Title: Mus musculus Cav1 – Caveolin-1 (entries 1 to 174 of 348)

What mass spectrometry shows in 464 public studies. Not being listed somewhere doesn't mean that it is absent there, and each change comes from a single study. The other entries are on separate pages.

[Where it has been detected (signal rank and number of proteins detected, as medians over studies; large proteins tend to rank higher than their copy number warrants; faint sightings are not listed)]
superior mesenteric artery — rank 5 of 2400 (1 study)
gonadal adipose tissue — rank 15 of 6400 (1 study)
gonadal white adipocytes — rank 26 of 7600 (1 study)
subcutaneous adipose tissue — rank 28 of 6200 (2 studies, 11 to 44)
visceral adipose tissue — rank 28 of 6300 (2 studies, 9 to 47)
epididymal white adipose tissue — rank 32 of 4800 (5 studies, 13 to 150)
gonadal white adipose tissue — rank 21 of 1000 (1 study)
cerebral microvessels — rank 38 of 2300 (1 study)
nucleus pulposus — rank 61 of 4300 (1 study)
aortic root — rank 47 of 2400 (1 study)
subcutaneous white adipose tissue — rank 78 of 6100 (3 studies, 28 to 350)
circle of Willis — rank 66 of 4000 (1 study)
heart endothelial cells — rank 34 of 820 (1 study)
skeletal muscle endothelial cells — rank 34 of 810 (1 study)
bEnd.3 cells — rank 120 of 5300 (2 studies)
lung endothelial cells — rank 51 of 900 (1 study)
thoracic aorta — rank 120 of 4400 (2 studies, 110 to 130)
glomerular endothelial cells — rank 120 of 4000 (1 study)
stomach — rank 180 of 7700 (3 studies, 140 to 480)
brain endothelial cells — rank 120 of 3100 (7 studies, 28 to 290)
aorta — rank 110 of 2800 (6 studies, 40 to 170)
large intestine — rank 190 of 7300 (1 study)
tenocytes — rank 180 of 6200 (1 study)
lung — rank 170 of 5000 (22 studies, middle half 83 to 190)
adipose tissue — rank 240 of 6500 (1 study)
forebrain — rank 260 of 7600 (1 study)
small mesenteric artery — rank 100 of 1100 (1 study)
dorsal root ganglion — rank 290 of 7900 (3 studies, 250 to 950)
middle cerebral artery — rank 110 of 1100 (1 study)
left atrium — rank 250 of 5300 (2 studies, 160 to 340)
sciatic nerve — rank 230 of 4500 (5 studies, 110 to 510)
brown adipose tissue — rank 200 of 3300 (11 studies, middle half 100 to 250)
lymph node fibroblastic reticular cells — rank 190 of 2800 (1 study)
right atrium — rank 280 of 5500 (2 studies, 160 to 400)
prostate — rank 220 of 3100 (2 studies, 200 to 250)
lung tumor — rank 310 of 5500 (1 study)
paw skin — rank 350 of 6900 (2 studies, 340 to 350)
soleus muscle — rank 300 of 4200 (7 studies, 160 to 390)
right ventricle — rank 320 of 4800 (4 studies, 200 to 620)
left ventricle — rank 360 of 4700 (6 studies, 190 to 750)
3T3-L1 adipocytes — rank 290 of 3000 (1 study)
back skin — rank 320 of 3600 (1 study)
jejunum — rank 400 of 5400 (3 studies, 400 to 620)
small intestine — rank 430 of 6000 (2 studies, 290 to 560)
heart — rank 350 of 3600 (33 studies, middle half 290 to 460)
carotid artery — rank 100 of 300 (1 study)
cecum — rank 400 of 4200 (1 study)
skeletal muscle — rank 340 of 3000 (16 studies, middle half 240 to 460)
tibialis anterior muscle — rank 280 of 2000 (3 studies, 240 to 720)
intestine — rank 490 of 6000 (4 studies, 330 to 1200)
skin — rank 330 of 2600 (4 studies, 240 to 430)
mammary xenograft tumor (Homo sapiens with Mus musculus) — rank 580 of 8100 (1 study)
calvarial osteoblasts — rank 450 of 4800 (1 study)
colon — rank 380 of 3300 (12 studies, middle half 310 to 440)
ovary — rank 570 of 6900 (2 studies, 510 to 630)
heart left ventricle — rank 370 of 2900 (7 studies, 240 to 1100)
forepaw — rank 420 of 3500 (1 study)
skin fibroblasts — rank 530 of 5400 (1 study)
MEF cells — rank 530 of 5100 (1 study)
ileum — rank 300 of 1600 (3 studies, 230 to 1100)
heart infarct border zone — rank 410 of 2900 (1 study)
intestinal smooth muscle — rank 240 of 960 (1 study)
extensor digitorum longus muscle — rank 450 of 3400 (2 studies, 410 to 490)
peripheral nerve — rank 430 of 2900 (1 study)
flexor digitorum brevis muscle — rank 330 of 1700 (1 study)
diaphragm — rank 640 of 6100 (1 study)
liver-recruited macrophages — rank 560 of 4600 (1 study)
pancreatic cancer cells — rank 700 of 7100 (1 study)
cortical astrocytes — rank 520 of 3900 (2 studies, 300 to 740)
pericytes — rank 600 of 5000 (1 study)
cardiomyocytes — rank 370 of 1800 (3 studies, 210 to 390)
distal colon — rank 680 of 6000 (1 study)
aortic arch — rank 370 of 1700 (3 studies, 160 to 490)
NIH-3T3 cells — rank 630 of 4900 (7 studies, 180 to 880)
ileum (Mus musculus with Schistosoma mansoni) — rank 310 of 1100 (1 study)
quadriceps muscle — rank 570 of 3100 (3 studies, 370 to 570)
rectus femoris muscle — rank 540 of 2700 (1 study)
skeletal muscle fibers — rank 410 of 1500 (3 studies, 110 to 490)
triceps brachii muscle — rank 480 of 2000 (1 study)
proximal colon — rank 840 of 5900 (1 study)
fibroblasts — rank 890 of 6400 (2 studies, 440 to 1300)
tendon — rank 620 of 3000 (2 studies, 600 to 650)
kidney glomerulus — rank 1100 of 8800 (1 study)
C2C12 cells — rank 1000 of 7200 (1 study)
E0771 cells — rank 930 of 6000 (1 study)
gastrocnemius muscle — rank 630 of 2700 (5 studies, 380 to 740)
lung neutrophils — rank 740 of 3800 (1 study)
cardiac endothelial cells — rank 570 of 2100 (1 study)
sublingual gland — rank 780 of 3900 (1 study)
C2C12 myotubes — rank 770 of 3800 (3 studies, 620 to 910)
muscle — rank 750 of 3500 (2 studies, 660 to 840)
Y1 cells — rank 740 of 3400 (1 study)
MC3T3 cells — rank 290 of 480 (1 study)
liver sinusoidal endothelial cells — rank 1100 of 6500 (1 study)
pancreas — rank 930 of 4800 (4 studies, 210 to 1700)
embryonic fibroblasts — rank 940 of 5000 (25 studies, middle half 300 to 1100)
small cell lung cancer cells — rank 1000 of 5700 (1 study)
submandibular gland — rank 870 of 3900 (1 study)
granulosa cells — rank 810 of 3200 (1 study)
lung adenocarcinoma cells — rank 1100 of 5500 (1 study)
CLU177 cells — rank 930 of 4100 (1 study)
alveolar type 2 cells — rank 930 of 3700 (1 study)
muscle-tendon junction — rank 920 of 3400 (1 study)
cardiac outflow tract — rank 1300 of 6200 (1 study)
cerebrospinal fluid — rank 860 of 2800 (1 study)
ML-1 cells — rank 1500 of 7000 (1 study)
colon epithelium (Mus musculus with Citrobacter rodentium) — rank 1400 of 6300 (1 study)
EpH4 cells — rank 760 of 1800 (1 study)
AML12 cells — rank 1200 of 4100 (3 studies, 420 to 1600)
astrocytes — rank 1600 of 6800 (2 studies, 770 to 2400)
cortical projection neurons — rank 720 of 1400 (1 study)
KP-1 cells — rank 1200 of 3600 (1 study)
thymus — rank 1800 of 7900 (2 studies, 1600 to 1900)
lung fibroblasts — rank 1700 of 7100 (1 study)
pancreatic islets — rank 1500 of 5900 (5 studies, 800 to 4300)
cecal submucosal edema — rank 920 of 2100 (1 study)
LLC cells — rank 1600 of 5500 (1 study)
testis — rank 1600 of 5500 (8 studies, middle half 1200 to 1800)
primary myoblasts — rank 1400 of 4100 (1 study)
colon epithelial cells — rank 1500 of 4700 (5 studies, 1100 to 2600)
intestinal villus — rank 710 of 1000 (1 study)
glomeruli — rank 2200 of 9700 (1 study)
RIL-175 cells — rank 1000 of 1900 (1 study)
neural retina — rank 1800 of 6200 (2 studies, 1400 to 2300)
cortical GFP-negative cells — rank 1500 of 3900 (2 studies, 1200 to 1700)
KPK cells — rank 1400 of 3700 (1 study)
glomerulus — rank 1500 of 4200 (5 studies, 750 to 3900)
spleen — rank 2100 of 7800 (8 studies, middle half 1300 to 2200)
neuroblastoma tumor — rank 2200 of 8200 (2 studies, 760 to 3500)
muscle satellite cells — rank 1200 of 2700 (1 study)
Pfa1 embryonic fibroblasts — rank 1100 of 1900 (1 study)
MPC3 cells — rank 1200 of 2500 (1 study)
TtT/GF cells — rank 1100 of 2000 (1 study)
mIMCD-3 cells — rank 1800 of 5100 (2 studies, 1100 to 2500)
cultured microglia — rank 2200 of 7000 (1 study)
pulmonary artery smooth muscle cells — rank 1300 of 2200 (1 study)
kidney — rank 2100 of 5800 (18 studies, middle half 1800 to 2800)
mesangial cells — rank 1700 of 3500 (1 study)
lung tumor-derived cells — rank 1300 of 2000 (1 study)
colon (Mus musculus with Citrobacter rodentium) — rank 2000 of 4700 (1 study)
LM3 cells — rank 2200 of 5800 (1 study)
peritoneal macrophages — rank 2400 of 6800 (1 study)
renal proximal tubule cells — rank 1400 of 2000 (1 study)
sperm — rank 2000 of 4200 (3 studies, 1700 to 2800)
gastric epithelial cells — rank 2100 of 4400 (1 study)
kidney tubules — rank 2500 of 6100 (2 studies, 2200 to 2800)
hypothalamus — rank 2600 of 6300 (5 studies, 2100 to 4700)
thalamus — rank 3200 of 8800 (1 study)
intestinal epithelial cells — rank 2900 of 7300 (1 study)
microglia — rank 2800 of 6300 (5 studies, 1100 to 3600)
cerebral cortex — rank 2900 of 6500 (8 studies, middle half 2500 to 4300)
Pfa1 cells — rank 2300 of 4100 (1 study)
kidney medullary cells — rank 2400 of 4200 (1 study)
retina — rank 2700 of 5400 (6 studies, 2400 to 2800)
spermatogonia — rank 3100 of 7300 (1 study)
brain — rank 3000 of 6400 (16 studies, middle half 2500 to 3800)
ventral tegmental area — rank 2100 of 3200 (1 study)
cerebellum — rank 3100 of 6900 (3 studies, 2300 to 3900)
podocytes — rank 2800 of 5500 (2 studies, 890 to 4700)
CD4+ T cells — rank 3300 of 7200 (2 studies, 3000 to 3700)
cortico-hippocampal neurons — rank 2400 of 3800 (1 study)
striatum — rank 3300 of 6700 (4 studies, 3000 to 4000)
iKras PDAC cells — rank 2900 of 5100 (1 study)
hippocampus — rank 3200 of 5800 (13 studies, middle half 2900 to 3500)
spinal cord neural stem cells — rank 3100 of 5400 (1 study)
forearm bone — rank 3300 of 6400 (1 study)
prefrontal cortex — rank 3100 of 5600 (4 studies, 2300 to 3700)
pancreatic epithelial cells — rank 3100 of 5400 (1 study)
peritoneal exudate cells — rank 3000 of 4700 (1 study)
liver — rank 3300 of 5800 (26 studies, middle half 2800 to 4000)
cortex — rank 3600 of 6700 (1 study)
round spermatids — rank 3200 of 5200 (1 study)
spinal cord macrophages — rank 4600 of 8400 (1 study)
cortical neurons — rank 4200 of 6000 (3 studies, 3600 to 5900)